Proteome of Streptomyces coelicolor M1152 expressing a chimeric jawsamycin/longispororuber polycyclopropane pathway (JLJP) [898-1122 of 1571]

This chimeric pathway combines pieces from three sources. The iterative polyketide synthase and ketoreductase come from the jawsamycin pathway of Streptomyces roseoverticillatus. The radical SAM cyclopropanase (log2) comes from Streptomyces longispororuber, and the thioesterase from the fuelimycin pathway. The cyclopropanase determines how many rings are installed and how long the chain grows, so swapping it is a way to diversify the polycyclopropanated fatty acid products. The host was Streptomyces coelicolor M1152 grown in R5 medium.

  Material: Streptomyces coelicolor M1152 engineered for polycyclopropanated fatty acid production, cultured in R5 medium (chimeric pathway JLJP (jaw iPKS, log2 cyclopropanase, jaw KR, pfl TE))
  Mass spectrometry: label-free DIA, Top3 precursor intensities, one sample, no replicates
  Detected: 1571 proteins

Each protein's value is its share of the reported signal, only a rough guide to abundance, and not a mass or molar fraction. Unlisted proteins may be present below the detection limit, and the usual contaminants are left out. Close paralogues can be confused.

{"gene": "glkA", "description": "Glucokinase", "abundance (ppm)": 130}
{"gene": "SCO6621", "description": "Uncharacterized protein", "abundance (ppm)": 130}
{"gene": "SCO3845", "description": "Uncharacterized protein", "abundance (ppm)": 130}
{"gene": "SCO5695", "description": "Putative zinc metalloprotease SCO5695", "abundance (ppm)": 130}
{"gene": "SCO1393", "description": "Acetoacetyl-CoA synthetase", "abundance (ppm)": 130}
{"gene": "SCO4472", "description": "Putative secreted protein", "abundance (ppm)": 130}
{"gene": "hemB", "description": "Delta-aminolevulinic acid dehydratase", "abundance (ppm)": 130}
{"gene": "SCO6134", "description": "Putative regulatory protein", "abundance (ppm)": 130}
{"gene": "SCO1133", "description": "Putative oxidoreductase, molybdopterin binding subunit", "abundance (ppm)": 130}
{"gene": "obg", "description": "", "abundance (ppm)": 130}
{"gene": "SCO0774", "description": "Putative cytochrome P450", "abundance (ppm)": 130}
{"gene": "SCO0987", "description": "Putative integral membrane protein", "abundance (ppm)": 130}
{"gene": "Pop1", "description": "Uncharacterized protein", "abundance (ppm)": 130}
{"gene": "SCO5136", "description": "Putative aminotransferase", "abundance (ppm)": 130}
{"gene": "SCO2440", "description": "Putative transcriptional regulator", "abundance (ppm)": 130}
{"gene": "SCO4800", "description": "Isobutiryl CoA mutase, small subunit", "abundance (ppm)": 130}
{"gene": "SCO2094", "description": "Putative regulatory protein", "abundance (ppm)": 130}
{"gene": "thiE", "description": "Thiamine-phosphate synthase", "abundance (ppm)": 130}
{"gene": "SCO3622", "description": "Putative aminotransferase", "abundance (ppm)": 130}
{"gene": "SCO6264", "description": "Reductase", "abundance (ppm)": 130}
{"gene": "SCO6260", "description": "Putative sugar kinase", "abundance (ppm)": 130}
{"gene": "SCO6967", "description": "Beta-ketoadipyl-CoA thiolase", "abundance (ppm)": 130}
{"gene": "SCO6452", "description": "Putative transport permease protein", "abundance (ppm)": 130}
{"gene": "SCO2546", "description": "Adenine deaminase", "abundance (ppm)": 130}
{"gene": "SCO3896", "description": "Putative RNA nucleotidyltransferase", "abundance (ppm)": 130}
{"gene": "SCO1871", "description": "Putative aldehyde dehydrogenase", "abundance (ppm)": 130}
{"gene": "hisD", "description": "Histidinol dehydrogenase", "abundance (ppm)": 130}
{"gene": "ligA2", "description": "DNA ligase 2", "abundance (ppm)": 130}
{"gene": "SCO4246", "description": "Uncharacterized protein", "abundance (ppm)": 130}
{"gene": "gmk", "description": "Guanylate kinase", "abundance (ppm)": 130}
{"gene": "idi", "description": "Isopentenyl-diphosphate Delta-isomerase", "abundance (ppm)": 130}
{"gene": "SCO6069", "description": "Putative large secreted protein", "abundance (ppm)": 130}
{"gene": "SCO3381", "description": "Nicotinate-nucleotide pyrophophorylase", "abundance (ppm)": 120}
{"gene": "SCO1957", "description": "Putative fructokinase", "abundance (ppm)": 120}
{"gene": "SCO2206", "description": "SCO2206 protein", "abundance (ppm)": 120}
{"gene": "SCO2447", "description": "Uncharacterized protein", "abundance (ppm)": 120}
{"gene": "secD", "description": "Protein translocase subunit SecD", "abundance (ppm)": 120}
{"gene": "SCO1430", "description": "Putative TetR-family transcriptional regulator", "abundance (ppm)": 120}
{"gene": "SCO1938", "description": "Uncharacterized protein", "abundance (ppm)": 120}
{"gene": "SCO4076", "description": "Putative LSR2-like protein", "abundance (ppm)": 120}
{"gene": "SCO2960", "description": "Putative integral membrane protein", "abundance (ppm)": 120}
{"gene": "SCO4259", "description": "Putative AAA family ATPase", "abundance (ppm)": 120}
{"gene": "SCO2880", "description": "Uncharacterized protein", "abundance (ppm)": 120}
{"gene": "SCO6197", "description": "Putative secreted protein", "abundance (ppm)": 120}
{"gene": "SCO0852", "description": "Putative aldolase", "abundance (ppm)": 120}
{"gene": "SCO4861", "description": "Uncharacterized protein", "abundance (ppm)": 120}
{"gene": "SCO1410", "description": "Putative GntR-family transcriptional regulator", "abundance (ppm)": 120}
{"gene": "SCO3841", "description": "Uncharacterized protein", "abundance (ppm)": 120}
{"gene": "SCO3834", "description": "Putative 3-Hydroxyacyl-CoA dehydrogenase", "abundance (ppm)": 120}
{"gene": "SCO0257", "description": "Uncharacterized protein", "abundance (ppm)": 120}
{"gene": "rimP", "description": "Ribosome maturation factor RimP", "abundance (ppm)": 120}
{"gene": "SCO6108", "description": "Esterase", "abundance (ppm)": 120}
{"gene": "SCO0740", "description": "Putative hydrolase", "abundance (ppm)": 120}
{"gene": "SCO3941", "description": "Putative serine/threonineprotein kinase", "abundance (ppm)": 110}
{"gene": "SCO2131", "description": "Putative long chain fatty acid CoA ligase", "abundance (ppm)": 110}
{"gene": "SCO6635", "description": "Bacteriophage (PhiC31) resistance gene pglY", "abundance (ppm)": 110}
{"gene": "SCO4006", "description": "Putative fatty acid CoA ligase", "abundance (ppm)": 110}
{"gene": "SCO1872", "description": "Putative IclR-family transcriptional regulator", "abundance (ppm)": 110}
{"gene": "SCO3101", "description": "Putative lipoprotein", "abundance (ppm)": 110}
{"gene": "aroC", "description": "Chorismate synthase", "abundance (ppm)": 110}
{"gene": "SCO1665", "description": "Uncharacterized protein", "abundance (ppm)": 110}
{"gene": "SCO5649", "description": "Uncharacterized protein", "abundance (ppm)": 110}
{"gene": "SCO1611", "description": "Putative dehydrogenase", "abundance (ppm)": 110}
{"gene": "rimO", "description": "Ribosomal protein S12 methylthiotransferase RimO", "abundance (ppm)": 110}
{"gene": "SCO4474", "description": "Putative integral membrane protein", "abundance (ppm)": 110}
{"gene": "SCO3333", "description": "Putative hydrolase", "abundance (ppm)": 110}
{"gene": "SCO5843", "description": "Uncharacterized protein", "abundance (ppm)": 110}
{"gene": "SCO3823", "description": "Putative quinone oxidoreductase", "abundance (ppm)": 110}
{"gene": "SCO5806", "description": "Uncharacterized protein", "abundance (ppm)": 110}
{"gene": "SCO2125", "description": "Uncharacterized protein", "abundance (ppm)": 110}
{"gene": "SCO4504", "description": "Putative methyltransferase", "abundance (ppm)": 110}
{"gene": "SCO0993", "description": "Uncharacterized protein", "abundance (ppm)": 110}
{"gene": "SCO5289", "description": "Histidine kinase", "abundance (ppm)": 110}
{"gene": "SCO3188", "description": "Purine nucleoside phosphorylase", "abundance (ppm)": 110}
{"gene": "pyrE", "description": "Orotate phosphoribosyltransferase", "abundance (ppm)": 110}
{"gene": "nuoB1", "description": "NADH-quinone oxidoreductase subunit B 1", "abundance (ppm)": 110}
{"gene": "SCO4330", "description": "Uncharacterized protein", "abundance (ppm)": 110}
{"gene": "SCO4919", "description": "Putative oxidoreductase", "abundance (ppm)": 110}
{"gene": "SCO5723", "description": "Putative regulator, BldB", "abundance (ppm)": 110}
{"gene": "mfd", "description": "Transcription-repair-coupling factor", "abundance (ppm)": 110}
{"gene": "SCO7102", "description": "Uncharacterized protein", "abundance (ppm)": 110}
{"gene": "SCO3956", "description": "Putative ABC transporter ATP-binding protein", "abundance (ppm)": 110}
{"gene": "SCO4185", "description": "Uncharacterized protein", "abundance (ppm)": 110}
{"gene": "SCO3052", "description": "Putative UDP-glucose 6-dehydrogenase", "abundance (ppm)": 110}
{"gene": "SCO5170", "description": "Putative tetR-family transcriptional regulator", "abundance (ppm)": 110}
{"gene": "SCO7265", "description": "Uncharacterized protein", "abundance (ppm)": 110}
{"gene": "pkaA", "description": "Serine/threonine-protein kinase PkaA", "abundance (ppm)": 110}
{"gene": "SCO5802", "description": "Putative ATP-dependent helicase", "abundance (ppm)": 100}
{"gene": "gatC", "description": "Glutamyl-tRNA(Gln) amidotransferase subunit C", "abundance (ppm)": 100}
{"gene": "SCO2069", "description": "Uncharacterized protein", "abundance (ppm)": 100}
{"gene": "SCO3053", "description": "Putative secreted esterase", "abundance (ppm)": 100}
{"gene": "SCO4298", "description": "Putative carboxylesterase", "abundance (ppm)": 100}
{"gene": "SCO1554", "description": "Nicotinate-nucleotide--dimethylbenzimidazole phosphoribosyltransferase", "abundance (ppm)": 100}
{"gene": "SCO2634", "description": "Uncharacterized protein", "abundance (ppm)": 100}
{"gene": "SCO1123", "description": "Uncharacterized protein", "abundance (ppm)": 100}
{"gene": "SCO5144", "description": "Putative acyl CoA isomerase", "abundance (ppm)": 100}
{"gene": "SCO1304", "description": "Uncharacterized protein", "abundance (ppm)": 100}
{"gene": "SCO6454", "description": "Putative ABC transporter ATP-binding protein", "abundance (ppm)": 100}
{"gene": "SCO5192", "description": "Uncharacterized protein", "abundance (ppm)": 100}
{"gene": "rsmG", "description": "Ribosomal RNA small subunit methyltransferase G", "abundance (ppm)": 100}
{"gene": "SCO4316", "description": "DNA helicase", "abundance (ppm)": 100}
{"gene": "SCO5665", "description": "Uncharacterized protein", "abundance (ppm)": 100}
{"gene": "SCO2614", "description": "Folylpolyglutamate synthase", "abundance (ppm)": 100}
{"gene": "thiL", "description": "Thiamine-monophosphate kinase", "abundance (ppm)": 100}
{"gene": "apeB", "description": "Probable M18 family aminopeptidase 2", "abundance (ppm)": 100}
{"gene": "SCO1428", "description": "Acyl-CoA dehydrogenase", "abundance (ppm)": 100}
{"gene": "hemC1", "description": "Porphobilinogen deaminase 1", "abundance (ppm)": 99}
{"gene": "rpmG2", "description": "50S ribosomal protein L33 2", "abundance (ppm)": 99}
{"gene": "SCO2280", "description": "Putative TetR-family transcriptional regulator", "abundance (ppm)": 99}
{"gene": "SCO1345", "description": "Putative 3-oxoacyl-[acyl-carrier protein] reductase", "abundance (ppm)": 98}
{"gene": "SCO7464", "description": "Uncharacterized protein", "abundance (ppm)": 98}
{"gene": "apt", "description": "Adenine phosphoribosyltransferase", "abundance (ppm)": 98}
{"gene": "SCO1860", "description": "Putative secreted protein", "abundance (ppm)": 98}
{"gene": "SCO6757", "description": "Transport permease protein", "abundance (ppm)": 98}
{"gene": "SCO2138", "description": "Uncharacterized protein", "abundance (ppm)": 97}
{"gene": "SCO3351", "description": "DNA repair protein radA", "abundance (ppm)": 97}
{"gene": "SCO4075", "description": "ABC transport protein, ATP-binding subunit", "abundance (ppm)": 96}
{"gene": "SCO1020", "description": "Uncharacterized protein", "abundance (ppm)": 96}
{"gene": "SCO5283", "description": "Putative two-component system response regulator", "abundance (ppm)": 95}
{"gene": "SCO1290", "description": "Putative secreted alkaline phosphatase", "abundance (ppm)": 95}
{"gene": "cimA", "description": "(R)-citramalate synthase", "abundance (ppm)": 95}
{"gene": "SCO3401", "description": "Putative hydroxymethyldihydropteridine pyrophosphokinase", "abundance (ppm)": 94}
{"gene": "SCO2600", "description": "Uncharacterized protein", "abundance (ppm)": 94}
{"gene": "SCO2893", "description": "Uncharacterized protein", "abundance (ppm)": 94}
{"gene": "SCO2822", "description": "Putative decarboxylase", "abundance (ppm)": 94}
{"gene": "SCO5112", "description": "BldKA, putative ABC transport system integral membrane protein", "abundance (ppm)": 93}
{"gene": "SCO2669", "description": "Uncharacterized protein", "abundance (ppm)": 93}
{"gene": "SCO1920", "description": "Uncharacterized protein", "abundance (ppm)": 93}
{"gene": "SCO2140", "description": "Putative transcriptional regulator", "abundance (ppm)": 93}
{"gene": "SCO2362", "description": "Uncharacterized protein", "abundance (ppm)": 93}
{"gene": "SCO1148", "description": "Putative ABC transporter", "abundance (ppm)": 92}
{"gene": "SCO1790", "description": "Uncharacterized protein", "abundance (ppm)": 92}
{"gene": "SCO3307", "description": "Uncharacterized protein", "abundance (ppm)": 92}
{"gene": "SCO1346", "description": "Putative 3-oxoacyl-[acyl-carrier protein] reductase", "abundance (ppm)": 92}
{"gene": "SCO6206", "description": "Putative hydroxypyruvate isomerase", "abundance (ppm)": 92}
{"gene": "SCO1647", "description": "Uncharacterized protein", "abundance (ppm)": 92}
{"gene": "SCO4096", "description": "ATP-dependent RNA helicase", "abundance (ppm)": 91}
{"gene": "SCO0909", "description": "Uncharacterized protein", "abundance (ppm)": 91}
{"gene": "SCO6772", "description": "Uncharacterized protein", "abundance (ppm)": 91}
{"gene": "SCO5866", "description": "Putative membrane protein", "abundance (ppm)": 91}
{"gene": "SCO2534", "description": "Putative membrane protein", "abundance (ppm)": 91}
{"gene": "SCO4992", "description": "Uncharacterized protein", "abundance (ppm)": 91}
{"gene": "SCO5815", "description": "Putative ATP-dependent DNA helicase", "abundance (ppm)": 91}
{"gene": "SCO1706", "description": "Putative aldehyde dehydrogenase", "abundance (ppm)": 90}
{"gene": "afsQ2", "description": "Signal transduction histidine-protein kinase AfsQ2", "abundance (ppm)": 90}
{"gene": "ispH", "description": "4-hydroxy-3-methylbut-2-enyl diphosphate reductase", "abundance (ppm)": 90}
{"gene": "SCO6078", "description": "Malto-oligosyltrehalose trehalohydrolase", "abundance (ppm)": 90}
{"gene": "fbiB", "description": "Coenzyme F420:L-glutamate ligase", "abundance (ppm)": 90}
{"gene": "SCO4525", "description": "Uncharacterized protein", "abundance (ppm)": 90}
{"gene": "murC", "description": "UDP-N-acetylmuramate--L-alanine ligase", "abundance (ppm)": 89}
{"gene": "SCO1054", "description": "Putative aminotransferase", "abundance (ppm)": 89}
{"gene": "SCO2317", "description": "Putative methyltransferase", "abundance (ppm)": 89}
{"gene": "SCO2150", "description": "Cytochrome C heme-binding subunit", "abundance (ppm)": 89}
{"gene": "SCO4514", "description": "Putative integral membrane protein", "abundance (ppm)": 89}
{"gene": "SCO4282", "description": "Putative dimeric protein", "abundance (ppm)": 88}
{"gene": "SCO2404", "description": "Putative sugar-binding receptor", "abundance (ppm)": 88}
{"gene": "dnaJ1", "description": "Chaperone protein DnaJ 1", "abundance (ppm)": 88}
{"gene": "SCO3395", "description": "Putative secreted protein", "abundance (ppm)": 88}
{"gene": "SCO1836", "description": "Putative stress-like protein", "abundance (ppm)": 87}
{"gene": "SCO5200", "description": "Putative membrane protein", "abundance (ppm)": 87}
{"gene": "SCO2525", "description": "Uncharacterized protein", "abundance (ppm)": 87}
{"gene": "SCO7652", "description": "Putative acetyltransferase", "abundance (ppm)": 87}
{"gene": "SCO2231", "description": "Putative maltose-binding protein", "abundance (ppm)": 87}
{"gene": "SCO0995", "description": "Putative methyltransferase", "abundance (ppm)": 87}
{"gene": "SCO5510", "description": "Putative dehydrogenase", "abundance (ppm)": 87}
{"gene": "SCO2962", "description": "Putative bi-functional transferase/deacetylase", "abundance (ppm)": 87}
{"gene": "SCO4830", "description": "Putative glycine betaine ABC transport system ATP-binding protein", "abundance (ppm)": 86}
{"gene": "SCO6091", "description": "Putative integral membrane protein", "abundance (ppm)": 86}
{"gene": "nuoC", "description": "NADH-quinone oxidoreductase subunit C", "abundance (ppm)": 86}
{"gene": "SCO7654", "description": "Putative oxidoreductase", "abundance (ppm)": 86}
{"gene": "SCO5172", "description": "Putative hydrolase", "abundance (ppm)": 86}
{"gene": "SCO7197", "description": "Putative amino acid transport integral membrane protein", "abundance (ppm)": 86}
{"gene": "SCO7366", "description": "Uncharacterized protein", "abundance (ppm)": 85}
{"gene": "SCO4475", "description": "Putative cytochrome biogenesis related protein", "abundance (ppm)": 85}
{"gene": "SCO3675", "description": "Putative conserved secreted protein", "abundance (ppm)": 85}
{"gene": "hup2", "description": "DNA-binding protein HU 2", "abundance (ppm)": 85}
{"gene": "SCO0996", "description": "Putative lipoprotein", "abundance (ppm)": 85}
{"gene": "SCO6488", "description": "Putative acyl-peptide hydrolase", "abundance (ppm)": 85}
{"gene": "SCO2637", "description": "Putative serine protease (Putative secreted protein)", "abundance (ppm)": 85}
{"gene": "SCO5045", "description": "Uncharacterized protein", "abundance (ppm)": 85}
{"gene": "SCO5022", "description": "Putative lipoprotein", "abundance (ppm)": 84}
{"gene": "SCO3398", "description": "Dihydropteroate synthase", "abundance (ppm)": 84}
{"gene": "SCO4092", "description": "ATP-dependent helicase", "abundance (ppm)": 84}
{"gene": "SCO6758", "description": "Putative ABC transporter ATP-binding component", "abundance (ppm)": 84}
{"gene": "SCO6292", "description": "Putative dihydropicolinate synthase", "abundance (ppm)": 84}
{"gene": "SCO4788", "description": "Putative ntegral membrane protein", "abundance (ppm)": 84}
{"gene": "SCO3190", "description": "Large-conductance mechanosensitive channel", "abundance (ppm)": 84}
{"gene": "ribH", "description": "6,7-dimethyl-8-ribityllumazine synthase", "abundance (ppm)": 83}
{"gene": "SCO2012", "description": "Putative branched chain amino acid transport ATP-binding protein", "abundance (ppm)": 83}
{"gene": "SCO4926", "description": "Propionyl-CoA carboxylase complex B subunit", "abundance (ppm)": 83}
{"gene": "pta", "description": "Phosphate acetyltransferase", "abundance (ppm)": 83}
{"gene": "SCO4539", "description": "Uncharacterized protein", "abundance (ppm)": 83}
{"gene": "trxC", "description": "Putative thioredoxin-2", "abundance (ppm)": 82}
{"gene": "SCO5857", "description": "FAD-dependent oxidoreductase", "abundance (ppm)": 82}
{"gene": "SCO1423", "description": "Putative glycosyl transferase", "abundance (ppm)": 82}
{"gene": "SCO4829", "description": "Putative oxidoreductase", "abundance (ppm)": 82}
{"gene": "SCO4594", "description": "Putative oxidoreductase", "abundance (ppm)": 81}
{"gene": "SCO1817", "description": "Uncharacterized protein", "abundance (ppm)": 81}
{"gene": "SCO5500", "description": "Putative membrane protein", "abundance (ppm)": 81}
{"gene": "SCO1337", "description": "Putative oxidoreductase", "abundance (ppm)": 81}
{"gene": "SCO2098", "description": "Putative methyltransferase", "abundance (ppm)": 80}
{"gene": "prfA", "description": "Peptide chain release factor 1", "abundance (ppm)": 80}
{"gene": "SCO4914", "description": "Deoxyribose-phosphate aldolase", "abundance (ppm)": 80}
{"gene": "SCO3326", "description": "Putative epimerase", "abundance (ppm)": 80}
{"gene": "tap", "description": "Tripeptidyl aminopeptidase", "abundance (ppm)": 79}
{"gene": "SCO1785", "description": "Putative iron-siderophore uptake system ATP-binding component", "abundance (ppm)": 79}
{"gene": "SCO4545", "description": "Uncharacterized protein", "abundance (ppm)": 79}
{"gene": "atpI", "description": "ATP synthase protein I", "abundance (ppm)": 79}
{"gene": "SCO2913", "description": "Uncharacterized protein", "abundance (ppm)": 79}
{"gene": "cobT", "description": "Nicotinate-nucleotide--dimethylbenzimidazole phosphoribosyltransferase", "abundance (ppm)": 79}
{"gene": "tsaD", "description": "tRNA N6-adenosine threonylcarbamoyltransferase", "abundance (ppm)": 78}
{"gene": "SCO4915", "description": "Putative integral membrane protein", "abundance (ppm)": 78}
{"gene": "SCO6763", "description": "Putative polyprenyl synthatase", "abundance (ppm)": 77}
{"gene": "SCO5512", "description": "Acetolactate synthase", "abundance (ppm)": 77}
{"gene": "SCO1662", "description": "Uncharacterized protein", "abundance (ppm)": 77}
{"gene": "SCO6027", "description": "Acetyl-coa acetyltransferase (Thiolase)", "abundance (ppm)": 77}
{"gene": "SCO1855", "description": "Putative precorrin-4 C11-methyltransferase", "abundance (ppm)": 77}
{"gene": "SCO3651", "description": "Uncharacterized protein", "abundance (ppm)": 77}
{"gene": "SCO4883", "description": "Putative peptidase", "abundance (ppm)": 77}
{"gene": "SCO0592", "description": "Uncharacterized protein", "abundance (ppm)": 77}
{"gene": "SCO2682", "description": "Putative membrane protein", "abundance (ppm)": 77}
{"gene": "SCO4596", "description": "Putative two-component system response regulator", "abundance (ppm)": 76}
{"gene": "SCO0229", "description": "Putative oxidoreductase (Putative secreted protein)", "abundance (ppm)": 76}
{"gene": "SCO4163", "description": "Putative secreted protein", "abundance (ppm)": 76}
{"gene": "SCO5546", "description": "Uncharacterized protein", "abundance (ppm)": 76}